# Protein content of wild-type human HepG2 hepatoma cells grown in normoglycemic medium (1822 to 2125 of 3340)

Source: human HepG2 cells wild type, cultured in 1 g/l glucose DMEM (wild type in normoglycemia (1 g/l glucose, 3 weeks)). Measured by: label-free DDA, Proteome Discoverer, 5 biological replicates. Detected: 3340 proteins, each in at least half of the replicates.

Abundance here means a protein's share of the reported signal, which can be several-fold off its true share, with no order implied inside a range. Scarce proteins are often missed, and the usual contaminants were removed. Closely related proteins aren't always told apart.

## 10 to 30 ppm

| Gene | Protein name |
| --- | --- |
| AASDHPPT | L-aminoadipate-semialdehyde dehydrogenase-phosphopantetheinyl transferase |
| ABCD1 | ATP-binding cassette sub-family D member 1 |
| ACADS | Short-chain specific acyl-CoA dehydrogenase, mitochondrial |
| ACBD5 | Acyl-CoA-binding domain-containing protein 5 |
| ACOT8 | Acyl-coenzyme A thioesterase 8 |
| ACSM2B | Acyl-coenzyme A synthetase ACSM2B, mitochondrial |
| ACSS2 | Acetyl-coenzyme A synthetase, cytoplasmic |
| ACTL6A | Actin-like protein 6A |
| ADI1 | Acireductone dioxygenase |
| AIFM2 | Ferroptosis suppressor protein 1 |
| AIP | AH receptor-interacting protein |
| AKAP8 | A-kinase anchor protein 8 |
| ALDH3A2 | Aldehyde dehydrogenase family 3 member A2 |
| ANAPC1 | Anaphase-promoting complex subunit 1 |
| ANXA11 | Annexin A11 |
| ANXA3 | Annexin A3 |
| AP3D1 | AP-3 complex subunit delta-1 |
| APP | Amyloid-beta precursor protein |
| APPL1 | DCC-interacting protein 13-alpha |
| ARFGEF2 | Brefeldin A-inhibited guanine nucleotide-exchange protein 2 |
| ARL1 | ADP-ribosylation factor-like protein 1 |
| ARL6IP6 | ADP-ribosylation factor-like protein 6-interacting protein 6 |
| ARL8B | ADP-ribosylation factor-like protein 8B |
| ARPC5 | Actin-related protein 2/3 complex subunit 5 |
| ATG9A | Autophagy-related protein 9A |
| ATP13A1 | Endoplasmic reticulum transmembrane helix translocase |
| ATP5MK | ATP synthase F(0) complex subunit k, mitochondrial |
| ATP6AP1 | V-type proton ATPase subunit S1 |
| ATP6V1F | V-type proton ATPase subunit F |
| ATXN2 | Ataxin-2 |
| B3GAT3 | Galactosylgalactosylxylosylprotein 3-beta-glucuronosyltransferase 3 |
| B4GAT1 | Beta-1,4-glucuronyltransferase 1 |
| BCAS2 | Pre-mRNA-splicing factor SPF27 |
| BCKDK | Branched-chain alpha-ketoacid dehydrogenase kinase |
| BDH1 | D-beta-hydroxybutyrate dehydrogenase, mitochondrial |
| BMS1 | Ribosome biogenesis protein BMS1 homolog |
| BRD4 | Bromodomain-containing protein 4 |
| C2 | Complement C2 |
| C4BPA | C4b-binding protein alpha chain |
| CAMK2D | Calcium/calmodulin-dependent protein kinase type II subunit delta |
| CARM1 | Histone-arginine methyltransferase CARM1 |
| CCDC51 | Mitochondrial potassium channel |
| CCPG1 | Cell cycle progression protein 1 |
| CDC40 | Pre-mRNA-processing factor 17 |
| CDIP1 | Cell death-inducing p53-target protein 1 |
| CDK6 | Cyclin-dependent kinase 6 |
| CDKN2AIP | CDKN2A-interacting protein |
| CEMIP2 | Cell surface hyaluronidase CEMIP2 |
| CFDP1 | Craniofacial development protein 1 |
| CHCHD6 | MICOS complex subunit MIC25 |
| CKAP5 | Cytoskeleton-associated protein 5 |
| CPD | Carboxypeptidase D |
| CRIP2 | Cysteine-rich protein 2 |
| CSNK2A2 | Casein kinase II subunit alpha' |
| CSTF2T | Cleavage stimulation factor subunit 2 tau variant |
| CTBP1 | C-terminal-binding protein 1 |
| CTNNBL1 | Beta-catenin-like protein 1 |
| DAD1 | Dolichyl-diphosphooligosaccharide--protein glycosyltransferase subunit DAD1 |
| DARS2 | Aspartate--tRNA ligase, mitochondrial |
| DBT | Lipoamide acyltransferase component of branched-chain alpha-keto acid dehydrogenase complex, mitochondrial |
| DCAF1 | DDB1- and CUL4-associated factor 1 |
| DDX3Y | ATP-dependent RNA helicase DDX3Y |
| DEK | Protein DEK |
| DERL2 | Derlin-2 |
| DHCR7 | 7-dehydrocholesterol reductase |
| DIABLO | Diablo IAP-binding mitochondrial protein |
| DIDO1 | Death-inducer obliterator 1 |
| DNPEP | Aspartyl aminopeptidase |
| DUSP3 | Dual specificity protein phosphatase 3 |
| DYNC1LI2 | Cytoplasmic dynein 1 light intermediate chain 2 |
| ECHDC1 | Ethylmalonyl-CoA decarboxylase |
| ECSIT | Evolutionarily conserved signaling intermediate in Toll pathway, mitochondrial |
| EIF2B5 | Translation initiation factor eIF2B subunit epsilon |
| EIF3K | Eukaryotic translation initiation factor 3 subunit K |
| ELP1 | Elongator complex protein 1 |
| ENTPD5 | Nucleoside diphosphate phosphatase ENTPD5 |
| EPDR1 | Mammalian ependymin-related protein 1 |
| EPHA2 | Ephrin type-A receptor 2 |
| ERAL1 | GTPase Era, mitochondrial |
| ESF1 | ESF1 homolog |
| EXOSC9 | Exosome complex component RRP45 |
| FAM8A1 | Protein FAM8A1 |
| FAM98A | Protein FAM98A |
| FERMT2 | Fermitin family homolog 2 |
| FKBP5 | Peptidyl-prolyl cis-trans isomerase FKBP5 |
| FMR1 | Fragile X messenger ribonucleoprotein 1 |
| FN3KRP | Ketosamine-3-kinase |
| GABPB1 | GA-binding protein subunit beta-1 |
| GALE | UDP-glucose 4-epimerase |
| GAPVD1 | GTPase-activating protein and VPS9 domain-containing protein 1 |
| GBF1 | Golgi-specific brefeldin A-resistance guanine nucleotide exchange factor 1 |
| GGCX | Vitamin K-dependent gamma-carboxylase |
| GGH | Gamma-glutamyl hydrolase |
| GLG1 | Golgi apparatus protein 1 |
| GMPPB | Mannose-1-phosphate guanylyltransferase catalytic subunit beta |
| GNAS | Guanine nucleotide-binding protein G(s) subunit alpha isoforms XLas |
| GRWD1 | Glutamate-rich WD repeat-containing protein 1 |
| GTF3C5 | General transcription factor 3C polypeptide 5 |
| GTPBP3 | 5-taurinomethyluridine-[tRNA] synthase subunit GTPB3, mitochondrial |
| GTPBP6 | Putative GTP-binding protein 6 |
| GUF1 | Translation factor GUF1, mitochondrial |
| H1-10 | Histone H1.10 |
| H2AC21 | Histone H2A type 2-B |
| H6PD | GDH/6PGL endoplasmic bifunctional protein |
| HACD3 | Very-long-chain (3R)-3-hydroxyacyl-CoA dehydratase 3 |
| HDHD3 | Haloacid dehalogenase-like hydrolase domain-containing protein 3 |
| HELZ2 | 3'-5' exoribonuclease HELZ2 |
| HEXB | Beta-hexosaminidase subunit beta |
| HGD | Homogentisate 1,2-dioxygenase |
| HIGD2A | HIG1 domain family member 2A, mitochondrial |
| HMBS | Porphobilinogen deaminase |
| HMG20A | High mobility group protein 20A |
| HMGCS1 | Hydroxymethylglutaryl-CoA synthase, cytoplasmic |
| HNMT | Histamine N-methyltransferase |
| HNRNPH2 | Heterogeneous nuclear ribonucleoprotein H2 |
| HNRNPLL | Heterogeneous nuclear ribonucleoprotein L-like |
| HSD17B8 | (3R)-3-hydroxyacyl-CoA dehydrogenase |
| HSPA4L | Heat shock 70 kDa protein 4L |
| ILKAP | Integrin-linked kinase-associated serine/threonine phosphatase 2C |
| IMP3 | U3 small nucleolar ribonucleoprotein protein IMP3 |
| IRAK1 | Interleukin-1 receptor-associated kinase 1 |
| ISY1 | Pre-mRNA-splicing factor ISY1 homolog |
| ITM2C | Integral membrane protein 2C |
| KHDRBS3 | KH domain-containing, RNA-binding, signal transduction-associated protein 3 |
| LAMC1 | Laminin subunit gamma-1 |
| LIG3 | DNA ligase 3 |
| LLGL2 | LLGL scribble cell polarity complex component 2 |
| LPP | Lipoma-preferred partner |
| LRWD1 | Leucine-rich repeat and WD repeat-containing protein 1 |
| LSM4 | U6 snRNA-associated Sm-like protein LSm4 |
| LSM7 | U6 snRNA-associated Sm-like protein LSm7 |
| LTA4H | Leukotriene A-4 hydrolase |
| LUC7L2 | Putative RNA-binding protein Luc7-like 2 |
| LYPLAL1 | Lysophospholipase-like protein 1 |
| MACF1 | Microtubule-actin cross-linking factor 1, isoforms 1/2/3/4/5 |
| MAP2K2 | Dual specificity mitogen-activated protein kinase kinase 2 |
| MAP2K4 | Dual specificity mitogen-activated protein kinase kinase 4 |
| MAPRE2 | Microtubule-associated protein RP/EB family member 2 |
| MAT2B | Methionine adenosyltransferase 2 subunit beta |
| MBOAT7 | Membrane-bound acylglycerophosphatidylinositol O-acyltransferase MBOAT7 |
| MCAT | Malonyl-CoA-acyl carrier protein transacylase, mitochondrial |
| MCEE | Methylmalonyl-CoA epimerase, mitochondrial |
| MCM3 | DNA replication licensing factor MCM3 |
| ME2 | NAD-dependent malic enzyme, mitochondrial |
| MFF | Mitochondrial fission factor |
| MOB1A | MOB kinase activator 1A |
| MOCOS | Molybdenum cofactor sulfurase |
| MOV10 | Helicase MOV-10 |
| MRPL20 | Large ribosomal subunit protein bL20m |
| MRPL53 | Large ribosomal subunit protein mL53 |
| MRPS27 | Small ribosomal subunit protein mS27 |
| MRPS5 | Small ribosomal subunit protein uS5m |
| MTAP | S-methyl-5'-thioadenosine phosphorylase |
| MTX1 | Metaxin-1 |
| MTX2 | Metaxin-2 |
| MYADM | Myeloid-associated differentiation marker |
| MYH14 | Myosin-14 |
| MYO1D | Unconventional myosin-Id |
| NAA15 | N-alpha-acetyltransferase 15, NatA auxiliary subunit |
| NACA | Nascent polypeptide-associated complex subunit alpha |
| NAP1L1 | Nucleosome assembly protein 1-like 1 |
| NCBP2 | Nuclear cap-binding protein subunit 2 |
| NDEL1 | Nuclear distribution protein nudE-like 1 |
| NDRG1 | Protein NDRG1 |
| NDUFAF4 | NADH dehydrogenase [ubiquinone] 1 alpha subcomplex assembly factor 4 |
| NDUFAF7 | Protein arginine methyltransferase NDUFAF7, mitochondrial |
| NDUFB7 | NADH dehydrogenase [ubiquinone] 1 beta subcomplex subunit 7 |
| NECAP2 | Adaptin ear-binding coat-associated protein 2 |
| NELFA | Negative elongation factor A |
| NELFE | Negative elongation factor E |
| NID1 | Nidogen-1 |
| NIT2 | Omega-amidase NIT2 |
| NKAP | NF-kappa-B-activating protein |
| NKRF | NF-kappa-B-repressing factor |
| NOP14 | Nucleolar protein 14 |
| NUBP2 | Cytosolic Fe-S cluster assembly factor NUBP2 |
| NUDT19 | Acyl-coenzyme A diphosphatase NUDT19 |
| NUP205 | Nuclear pore complex protein Nup205 |
| ORM1 | Alpha-1-acid glycoprotein 1 |
| PAF1 | RNA polymerase II-associated factor 1 homolog |
| PAFAH1B2 | Platelet-activating factor acetylhydrolase IB subunit alpha2 |
| PARN | Poly(A)-specific ribonuclease PARN |
| PCM1 | Pericentriolar material 1 protein |
| PCYT1A | Choline-phosphate cytidylyltransferase A |
| PDK1 | [Pyruvate dehydrogenase (acetyl-transferring)] kinase isozyme 1, mitochondrial |
| PDS5B | Sister chromatid cohesion protein PDS5 homolog B |
| PFDN1 | Prefoldin subunit 1 |
| PFDN2 | Prefoldin subunit 2 |
| PFN2 | Profilin-2 |
| PHACTR4 | Phosphatase and actin regulator 4 |
| PIN4 | Peptidyl-prolyl cis-trans isomerase NIMA-interacting 4 |
| PKLR | Pyruvate kinase PKLR |
| PLOD3 | Multifunctional procollagen lysine hydroxylase and glycosyltransferase LH3 |
| PLPP3 | Phospholipid phosphatase 3 |
| PNP | Purine nucleoside phosphorylase |
| PON2 | Serum paraoxonase/arylesterase 2 |
| PPIE | Peptidyl-prolyl cis-trans isomerase E |
| PPM1F | Protein phosphatase 1F |
| PRCC | Proline-rich protein PRCC |
| PRPF31 | U4/U6 small nuclear ribonucleoprotein Prp31 |
| PRPF38A | Pre-mRNA-splicing factor 38A |
| PRPF40A | Pre-mRNA-processing factor 40 homolog A |
| PRPH | Peripherin |
| PSMA2 | Proteasome subunit alpha type-2 |
| PSMA4 | Proteasome subunit alpha type-4 |
| PSMD12 | 26S proteasome non-ATPase regulatory subunit 12 |
| PSMD3 | 26S proteasome non-ATPase regulatory subunit 3 |
| PTPA | Serine/threonine-protein phosphatase 2A activator |
| PTPN11 | Tyrosine-protein phosphatase non-receptor type 11 |
| Q6ZSR9 | Uncharacterized protein FLJ45252 |
| QKI | KH domain-containing RNA-binding protein QKI |
| QTRT1 | Queuine tRNA-ribosyltransferase catalytic subunit 1 |
| RAB3GAP2 | Rab3 GTPase-activating protein non-catalytic subunit |
| RABL6 | Rab-like protein 6 |
| RAD21 | Double-strand-break repair protein rad21 homolog |
| RBM22 | Pre-mRNA-splicing factor RBM22 |
| RBM27 | RNA-binding protein 27 |
| RBM33 | RNA-binding protein 33 |
| REEP6 | Receptor expression-enhancing protein 6 |
| REXO2 | Oligoribonuclease, mitochondrial |
| RFC5 | Replication factor C subunit 5 |
| RHOG | Rho-related GTP-binding protein RhoG |
| RIF1 | Telomere-associated protein RIF1 |
| RIMOC1 | RAB7A-interacting MON1-CCZ1 complex subunit 1 |
| RNF13 | E3 ubiquitin-protein ligase RNF13 |
| RNH1 | Ribonuclease inhibitor |
| RNMT | mRNA cap guanine-N(7) methyltransferase |
| ROBO1 | Roundabout homolog 1 |
| RPE | Ribulose-phosphate 3-epimerase |
| RPRD1A | Regulation of nuclear pre-mRNA domain-containing protein 1A |
| RPTOR | Regulatory-associated protein of mTOR |
| RRP9 | U3 small nucleolar RNA-interacting protein 2 |
| SBDS | Ribosome maturation protein SBDS |
| SCAMP2 | Secretory carrier-associated membrane protein 2 |
| SCARB1 | Scavenger receptor class B member 1 |
| SDE2 | Splicing regulator SDE2 |
| SEC11A | Signal peptidase complex catalytic subunit SEC11A |
| SEC13 | Protein SEC13 homolog |
| SERPINB6 | Serpin B6 |
| SERPINF1 | Pigment epithelium-derived factor |
| SEZ6L2 | Seizure 6-like protein 2 |
| SGSH | N-sulphoglucosamine sulphohydrolase |
| SHPK | Sedoheptulokinase |
| SLC2A2 | Solute carrier family 2, facilitated glucose transporter member 2 |
| SLC33A1 | Acetyl-coenzyme A transporter 1 |
| SLC35E1 | Solute carrier family 35 member E1 |
| SLC39A14 | Metal cation symporter ZIP14 |
| SLC39A7 | Zinc transporter SLC39A7 |
| SLC7A6 | Y+L amino acid transporter 2 |
| SMAP2 | Stromal membrane-associated protein 2 |
| SMARCD2 | SWI/SNF-related matrix-associated actin-dependent regulator of chromatin subfamily D member 2 |
| SNRPB | Small nuclear ribonucleoprotein-associated proteins B and B' |
| SNTB2 | Beta-2-syntrophin |
| SNX9 | Sorting nexin-9 |
| SPAG9 | C-Jun-amino-terminal kinase-interacting protein 4 |
| SPG7 | Mitochondrial inner membrane m-AAA protease component paraplegin |
| STRN3 | Striatin-3 |
| STT3A | Dolichyl-diphosphooligosaccharide--protein glycosyltransferase subunit STT3A |
| SUGP2 | SURP and G-patch domain-containing protein 2 |
| SULT1C2 | Sulfotransferase 1C2 |
| TAF9 | Transcription initiation factor TFIID subunit 9 |
| TAGLN | Transgelin |
| TAP1 | Antigen peptide transporter 1 |
| TAPBP | Tapasin |
| TAX1BP1 | Tax1-binding protein 1 |
| TFB1M | Dimethyladenosine transferase 1, mitochondrial |
| TFG | Protein TFG |
| TGFBR2 | TGF-beta receptor type-2 |
| THBS1 | Thrombospondin-1 |
| THEM6 | Protein THEM6 |
| TMEM160 | Transmembrane protein 160 |
| TMEM41B | Transmembrane protein 41B |
| TMEM43 | Transmembrane protein 43 |
| TNS3 | Tensin-3 |
| TOMM40 | Mitochondrial import receptor subunit TOM40 homolog |
| TP53BP1 | TP53-binding protein 1 |
| TPD52 | Tumor protein D52 |
| TRAPPC8 | Trafficking protein particle complex subunit 8 |
| TRIP12 | E3 ubiquitin-protein ligase TRIP12 |
| TRMT112 | Multifunctional methyltransferase subunit TRM112-like protein |
| TSR1 | Pre-rRNA-processing protein TSR1 homolog |
| TUBG1 | Tubulin gamma-1 chain |
| TXLNA | Alpha-taxilin |
| TXN | Thioredoxin |
| UFD1 | Ubiquitin recognition factor in ER-associated degradation protein 1 |
| UGT2A3 | UDP-glucuronosyltransferase 2A3 |
| UTP15 | U3 small nucleolar RNA-associated protein 15 homolog |
| UTP4 | U3 small nucleolar RNA-associated protein 4 homolog |
| UTP6 | U3 small nucleolar RNA-associated protein 6 homolog |
| VMA12 | Vacuolar ATPase assembly protein VMA12 |
| VPS4A | Vacuolar protein sorting-associated protein 4A |
| WASF2 | Actin-binding protein WASF2 |
| WASHC2A | WASH complex subunit 2A |
| WDR18 | WD repeat-containing protein 18 |
| WDR33 | pre-mRNA 3' end processing protein WDR33 |
| WDR46 | WD repeat-containing protein 46 |
| XPNPEP1 | Xaa-Pro aminopeptidase 1 |
| XPNPEP3 | Xaa-Pro aminopeptidase 3 |
| XRCC1 | DNA repair protein XRCC1 |
| YAP1 | Transcriptional coactivator YAP1 |
| YME1L1 | ATP-dependent zinc metalloprotease YME1L1 |
| ZC3H4 | Zinc finger CCCH domain-containing protein 4 |
| ZC3H7A | Zinc finger CCCH domain-containing protein 7A |
| ZNRF3 | E3 ubiquitin-protein ligase ZNRF3 |